Title: 3'-5' exonuclease (ZMO0278), Zymomonas mobilis

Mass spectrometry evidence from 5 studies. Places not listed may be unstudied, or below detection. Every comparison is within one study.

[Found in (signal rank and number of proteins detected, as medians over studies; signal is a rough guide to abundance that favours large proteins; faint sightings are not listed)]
  cultured cells [rank 470 of 1500 (5 studies, 270 to 730)]

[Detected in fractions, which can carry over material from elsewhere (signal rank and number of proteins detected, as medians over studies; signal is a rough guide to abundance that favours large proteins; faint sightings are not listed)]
  cultured cells, culture medium [rank 260 of 1200 (1 study)]

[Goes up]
  50% hydrolysate vs minimal medium [Zymomonas mobilis ZM4 cultures grown anaerobically]: 1.8x (n=3)
  100% hydrolysate vs minimal medium [Zymomonas mobilis ZM4 cultures grown anaerobically]: 2.6x (n=3)

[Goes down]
  cellobiose-adapted growth vs glucose growth [cell pellets of Zymomonas mobilis ZM4 expressing Caulobacter crescentus glycosyl hydrolase GH3]: 1.9x (n=3)
  cellobiose-adapted growth vs glucose growth [extracellular fraction (culture supernatant) of Zymomonas mobilis ZM4 expressing Caulobacter crescentus glycosyl hydrolase GH3]: 2.3x (n=3)
  aerobic vs anaerobic growth, rich medium, stationary phase [Zymomonas mobilis ZM4 cells grown in rich medium with glucose]: 1.6x (n=3)
  minimal vs rich medium, anaerobic, stationary phase [Zymomonas mobilis ZM4 cells grown in minimal medium with glucose vs Zymomonas mobilis ZM4 cells grown in rich medium with glucose]: 1.8x (n=3)
  0.15 M isobutanol vs untreated minimal medium [Zymomonas mobilis ZM4 cultures grown anaerobically]: 1.9x (n=4)